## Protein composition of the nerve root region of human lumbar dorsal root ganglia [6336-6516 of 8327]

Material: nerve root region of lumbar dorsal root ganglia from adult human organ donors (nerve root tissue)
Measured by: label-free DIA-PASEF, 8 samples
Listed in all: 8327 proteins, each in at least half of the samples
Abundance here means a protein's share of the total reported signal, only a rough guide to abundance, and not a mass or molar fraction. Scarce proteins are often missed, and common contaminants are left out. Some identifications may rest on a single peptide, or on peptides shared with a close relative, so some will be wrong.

SNX16 (Sorting nexin-16): 8.2 ppm; N4BP1 (NEDD4-binding protein 1): 8.2 ppm; BAK1 (Bcl-2 homologous antagonist/killer): 8.2 ppm; MID1IP1 (Mid1-interacting protein 1): 8.2 ppm; OXNAD1 (Oxidoreductase NAD-binding domain-containing protein 1): 8.2 ppm; PDE1C (Dual specificity calcium/calmodulin-dependent 3',5'-cyclic nucleotide phosphodiesterase 1C): 8.2 ppm; WWP1 (NEDD4-like E3 ubiquitin-protein ligase WWP1): 8.2 ppm; SREK1 (Splicing regulatory glutamine/lysine-rich protein 1): 8.2 ppm; TAF4 (Transcription initiation factor TFIID subunit 4): 8.2 ppm; IRF2BP1 (Interferon regulatory factor 2-binding protein 1): 8.2 ppm; DNMBP (Dynamin-binding protein): 8.2 ppm; ARHGEF18 (Rho guanine nucleotide exchange factor 18): 8.2 ppm; POLG2 (DNA polymerase subunit gamma-2): 8.2 ppm; UNK (RING finger protein unkempt homolog): 8.2 ppm; SULT1A3 (Sulfotransferase 1A3): 8.2 ppm; ACBD6 (Acyl-CoA-binding domain-containing protein 6): 8.2 ppm; CA13 (Carbonic anhydrase 13): 8.2 ppm; CGN (Cingulin): 8.2 ppm; ADAM11 (Disintegrin and metalloproteinase domain-containing protein 11): 8.2 ppm; KCNK12 (Potassium channel subfamily K member 12): 8.2 ppm, detected in 7 of 8; CYB561D2 (Transmembrane reductase CYB561D2): 8.2 ppm; KDM5A (Lysine-specific demethylase 5A): 8.2 ppm; PCDH7 (Protocadherin-7): 8.2 ppm; TERF2 (Telomeric repeat-binding factor 2): 8.2 ppm; GCC2 (GRIP and coiled-coil domain-containing protein 2): 8.2 ppm; MED18 (Mediator of RNA polymerase II transcription subunit 18): 8.2 ppm; SLC38A10 (Solute carrier family 38 member 10): 8.2 ppm; TNFAIP8 (Tumor necrosis factor alpha-induced protein 8): 8.2 ppm; EVI5 (Ecotropic viral integration site 5 protein homolog): 8.2 ppm.
WBP4 (WW domain-binding protein 4): 8.1 ppm; PARD6B (Partitioning defective 6 homolog beta): 8.1 ppm; ELAVL3 (ELAV-like protein 3): 8.1 ppm; FBXL8 (F-box/LRR-repeat protein 8): 8.1 ppm; LYSMD2 (LysM and putative peptidoglycan-binding domain-containing protein 2): 8.1 ppm; C2orf69 (Mitochondrial protein C2orf69): 8.1 ppm; TRAF7 (E3 ubiquitin-protein ligase TRAF7): 8.1 ppm; BET1L (BET1-like protein): 8.1 ppm; MRPL28 (Large ribosomal subunit protein bL28m): 8.1 ppm; NCOR2 (Nuclear receptor corepressor 2): 8.1 ppm; POGLUT2 (Protein O-glucosyltransferase 2): 8.1 ppm; TIMM13 (Mitochondrial import inner membrane translocase subunit Tim13): 8.1 ppm; ESF1 (ESF1 homolog): 8.1 ppm; KLHL42 (Kelch-like protein 42): 8.1 ppm; RAB11FIP2 (Rab11 family-interacting protein 2): 8.1 ppm; SC5D (Lathosterol oxidase): 8.1 ppm; ZNF148 (Zinc finger protein 148): 8.1 ppm; EEPD1 (Endonuclease/exonuclease/phosphatase family domain-containing protein 1): 8.1 ppm; SLC4A2 (Anion exchange protein 2): 8.1 ppm; KCTD11 (BTB/POZ domain-containing protein KCTD11): 8.1 ppm; MAST3 (Microtubule-associated serine/threonine-protein kinase 3): 8.1 ppm; CACNB1 (Voltage-dependent L-type calcium channel subunit beta-1): 8.1 ppm; PCDHB15 (Protocadherin beta-15): 8.1 ppm, detected in 7 of 8; ATG13 (Autophagy-related protein 13): 8.1 ppm; TAB2 (TGF-beta-activated kinase 1 and MAP3K7-binding protein 2): 8.1 ppm; CRYBB1 (Beta-crystallin B1): 8.1 ppm; EXOSC1 (Exosome complex component CSL4): 8.1 ppm; C6orf89 (Bombesin receptor-activated protein C6orf89): 8.1 ppm, detected in 7 of 8; TTC8 (Tetratricopeptide repeat protein 8): 8.1 ppm.
FAT1 (Protocadherin Fat 1): 8.1 ppm; ADPGK (ADP-dependent glucokinase): 8 ppm; HLA-DQA1 (HLA class II histocompatibility antigen, DQ alpha 1 chain): 8 ppm, detected in 7 of 8; SCAI (Protein SCAI): 8 ppm; RASSF2 (Ras association domain-containing protein 2): 8 ppm; RAPGEF2 (Rap guanine nucleotide exchange factor 2): 8 ppm; TFB1M (Dimethyladenosine transferase 1, mitochondrial): 8 ppm; OSBPL10 (Oxysterol-binding protein-related protein 10): 8 ppm; FASTKD5 (FAST kinase domain-containing protein 5, mitochondrial): 8 ppm; FTSJ1 (tRNA (cytidine(32)/guanosine(34)-2'-O)-methyltransferase): 8 ppm; TP53BP2 (Apoptosis-stimulating of p53 protein 2): 8 ppm; STK32C (Serine/threonine-protein kinase 32C): 8 ppm; COX11 (Cytochrome c oxidase assembly protein COX11, mitochondrial): 8 ppm; CNOT8 (CCR4-NOT transcription complex subunit 8): 8 ppm; UTP3 (Something about silencing protein 10): 8 ppm; KAT7 (Histone acetyltransferase KAT7): 8 ppm; DHX8 (ATP-dependent RNA helicase DHX8): 8 ppm; NAAA (N-acylethanolamine-hydrolyzing acid amidase): 8 ppm, detected in 7 of 8; LILRB1 (Leukocyte immunoglobulin-like receptor subfamily B member 1): 8 ppm; C2orf88 (Small membrane A-kinase anchor protein): 8 ppm; ANKRD50 (Ankyrin repeat domain-containing protein 50): 8 ppm; SBNO1 (Protein strawberry notch homolog 1): 8 ppm, detected in 7 of 8; TCEAL4 (Transcription elongation factor A protein-like 4): 8 ppm; TIMM8A (Mitochondrial import inner membrane translocase subunit Tim8 A): 8 ppm, detected in 6 of 8; ADA (Adenosine deaminase): 8 ppm; DENND3 (DENN domain-containing protein 3): 8 ppm; AGTPBP1 (Cytosolic carboxypeptidase 1): 8 ppm; TLE3 (Transducin-like enhancer protein 3): 8 ppm; MAP2K5 (Dual specificity mitogen-activated protein kinase kinase 5): 8 ppm.
PODNL1 (Podocan-like protein 1): 8 ppm; STX11 (Syntaxin-11): 8 ppm; B3GLCT (Beta-1,3-glucosyltransferase): 8 ppm; CHD1L (Chromodomain-helicase-DNA-binding protein 1-like): 8 ppm; PTRH1 (Peptidyl-tRNA hydrolase): 8 ppm; RAB3C (Ras-related protein Rab-3C): 8 ppm; FOXO1 (Forkhead box protein O1): 7.9 ppm; TXNDC9 (Thioredoxin domain-containing protein 9): 7.9 ppm; DSC2 (Desmocollin-2): 7.9 ppm; SELENON (Selenoprotein N): 7.9 ppm; FGD2 (FYVE, RhoGEF and PH domain-containing protein 2): 7.9 ppm; PGS1 (CDP-diacylglycerol--glycerol-3-phosphate 3-phosphatidyltransferase, mitochondrial): 7.9 ppm; ENPP2 (Autotaxin): 7.9 ppm; TRMT1L (tRNA (guanine(27)-N(2))-dimethyltransferase): 7.9 ppm; TYK2 (Non-receptor tyrosine-protein kinase TYK2): 7.9 ppm; BCAR1 (Breast cancer anti-estrogen resistance protein 1): 7.9 ppm; ERCC5 (DNA excision repair protein ERCC-5): 7.9 ppm; EP400 (E1A-binding protein p400): 7.9 ppm; TMCC3 (Transmembrane and coiled-coil domain protein 3): 7.9 ppm; PIKFYVE (1-phosphatidylinositol 3-phosphate 5-kinase): 7.9 ppm; MSRB2 (Methionine-R-sulfoxide reductase B2, mitochondrial): 7.9 ppm; BORCS7 (BLOC-1-related complex subunit 7): 7.9 ppm; GPR101 (Probable G-protein coupled receptor 101): 7.9 ppm, detected in 5 of 8; CHD2 (Chromodomain-helicase-DNA-binding protein 2): 7.9 ppm; GPR155 (Lysosomal cholesterol signaling protein): 7.9 ppm, detected in 5 of 8; DDX31 (ATP-dependent DNA helicase DDX31): 7.9 ppm; KLHL22 (Kelch-like protein 22): 7.9 ppm; BET1 (BET1 homolog): 7.9 ppm; FBXL4 (F-box/LRR-repeat protein 4): 7.9 ppm.
PURG (Purine-rich element-binding protein gamma): 7.9 ppm; TSKU (Tsukushi): 7.9 ppm; GNG12 (Guanine nucleotide-binding protein G(I)/G(S)/G(O) subunit gamma-12): 7.9 ppm; THOC5 (THO complex subunit 5): 7.9 ppm, detected in 7 of 8; FCF1 (rRNA-processing protein FCF1 homolog): 7.9 ppm, detected in 6 of 8; FAM210A (Protein FAM210A): 7.9 ppm; PDE8A (High affinity cAMP-specific and IBMX-insensitive 3',5'-cyclic phosphodiesterase 8A): 7.8 ppm; MT-CO1 (Cytochrome c oxidase subunit 1): 7.8 ppm, detected in 7 of 8; TENM3 (Teneurin-3): 7.8 ppm; DENND11 (DENN domain-containing protein 11): 7.8 ppm, detected in 7 of 8; TRPM4 (Transient receptor potential cation channel subfamily M member 4): 7.8 ppm; VIRMA (Protein virilizer homolog): 7.8 ppm; B4GALT2 (Beta-1,4-galactosyltransferase 2): 7.8 ppm, detected in 5 of 8; GGA3 (ADP-ribosylation factor-binding protein GGA3): 7.8 ppm; TCEAL2 (Transcription elongation factor A protein-like 2): 7.8 ppm; ZNF362 (Zinc finger protein 362): 7.8 ppm; MTERF1 (Transcription termination factor 1, mitochondrial): 7.8 ppm, detected in 7 of 8; FIG4 (Polyphosphoinositide phosphatase): 7.8 ppm; RBM47 (RNA-binding protein 47): 7.8 ppm; EIF4ENIF1 (Eukaryotic translation initiation factor 4E transporter): 7.8 ppm; BTBD2 (BTB/POZ domain-containing protein 2): 7.8 ppm; ABCB11 (Bile salt export pump): 7.8 ppm; FBXW11 (F-box/WD repeat-containing protein 11): 7.8 ppm; CNOT9 (CCR4-NOT transcription complex subunit 9): 7.8 ppm; ERCC1 (DNA excision repair protein ERCC-1): 7.8 ppm, detected in 7 of 8; ANAPC10 (Anaphase-promoting complex subunit 10): 7.8 ppm; EEF2K (Eukaryotic elongation factor 2 kinase): 7.8 ppm; CHD1 (Chromodomain-helicase-DNA-binding protein 1): 7.7 ppm; OGFOD3 (2-oxoglutarate and iron-dependent oxygenase domain-containing protein 3): 7.7 ppm.
ENPEP (Glutamyl aminopeptidase): 7.7 ppm, detected in 7 of 8; WIPF3 (WAS/WASL-interacting protein family member 3): 7.7 ppm; ASB1 (Ankyrin repeat and SOCS box protein 1): 7.7 ppm, detected in 7 of 8; MRPS14 (Small ribosomal subunit protein uS14m): 7.7 ppm; GMIP (GEM-interacting protein): 7.7 ppm; RXRB (Retinoic acid receptor RXR-beta): 7.7 ppm; GOLM1 (Golgi membrane protein 1): 7.7 ppm; UTP15 (U3 small nucleolar RNA-associated protein 15 homolog): 7.7 ppm; URB1 (Nucleolar pre-ribosomal-associated protein 1): 7.7 ppm; VPS54 (Vacuolar protein sorting-associated protein 54): 7.7 ppm; PDLIM3 (PDZ and LIM domain protein 3): 7.7 ppm; PPP2R2B (Serine/threonine-protein phosphatase 2A 55 kDa regulatory subunit B beta isoform): 7.7 ppm; FGGY (FGGY carbohydrate kinase domain-containing protein): 7.7 ppm; CUEDC1 (CUE domain-containing protein 1): 7.7 ppm; E2F4 (Transcription factor E2F4): 7.7 ppm, detected in 7 of 8; TSPYL2 (Testis-specific Y-encoded-like protein 2): 7.7 ppm, detected in 7 of 8; PLPP6 (Polyisoprenoid diphosphate/phosphate phosphohydrolase PLPP6): 7.7 ppm, detected in 7 of 8; PSME3IP1 (PSME3-interacting protein): 7.7 ppm; URI1 (Unconventional prefoldin RPB5 interactor 1): 7.7 ppm; KIAA1671 (Uncharacterized protein KIAA1671): 7.7 ppm; BMPR2 (Bone morphogenetic protein receptor type-2): 7.6 ppm; FZD1 (Frizzled-1): 7.6 ppm; SLC5A3 (Sodium/myo-inositol cotransporter): 7.6 ppm, detected in 5 of 8; TRABD (TraB domain-containing protein): 7.6 ppm; KPNA2 (Importin subunit alpha-1): 7.6 ppm; DNASE1 (Deoxyribonuclease-1): 7.6 ppm, detected in 6 of 8; UPP1 (Uridine phosphorylase 1): 7.6 ppm, detected in 7 of 8; UST (Uronyl 2-sulfotransferase): 7.6 ppm; WDR20 (WD repeat-containing protein 20): 7.6 ppm.
WIZ (Protein Wiz): 7.6 ppm; RBM6 (RNA-binding protein 6): 7.6 ppm, detected in 5 of 8; F8A1 (40-kDa huntingtin-associated protein): 7.6 ppm; GZMK (Granzyme K): 7.6 ppm, detected in 7 of 8; BRAF (Serine/threonine-protein kinase B-raf): 7.6 ppm; APOF (Apolipoprotein F): 7.6 ppm; FCN2 (Ficolin-2): 7.6 ppm.